## chmp1b (Charged multivesicular body protein 1b), Danio rerio [Q7ZVB1]

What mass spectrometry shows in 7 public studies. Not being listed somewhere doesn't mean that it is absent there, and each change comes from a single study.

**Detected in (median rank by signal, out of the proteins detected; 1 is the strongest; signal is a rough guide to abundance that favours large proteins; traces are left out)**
  retina	no. 450 of 1300 (1 study)
  embryo	no. 1400 of 7700 (1 study)
  brain	no. 560 of 800 (1 study)
  larva	no. 1500 of 6000 (1 study)
  sperm	no. 2900 of 4700 (1 study)
  larval trunk	no. 3400 of 5700 (1 study)
  PAC2 cells	no. 4400 of 6400 (1 study)

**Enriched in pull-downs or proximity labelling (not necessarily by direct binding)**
  AHA-labeled (4 mM, 48 h) vs unlabeled control, in BONCAT (DBCO-agarose click) pull-downs from whole zebrafish larvae: 9.7x (n=3)